LOC_Os10g06720 (Aldose 1-epimerase) in Oryza sativa

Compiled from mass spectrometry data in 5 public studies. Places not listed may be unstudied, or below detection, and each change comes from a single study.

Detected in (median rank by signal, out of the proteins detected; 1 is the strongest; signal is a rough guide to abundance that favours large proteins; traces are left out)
• leaf (Oryza sativa with Magnaporthe oryzae); no. 520 of 2300 (1 study)
• seedling; no. 1200 of 4200 (1 study)
• shoot (Oryza sativa with Rhizoctonia solani); no. 1300 of 4300 (1 study)
• shoot; no. 1300 of 4300 (1 study)
• anther; no. 1200 of 2000 (1 study)
• leaf; no. 2200 of 4500 (2 studies, 690 to 3600)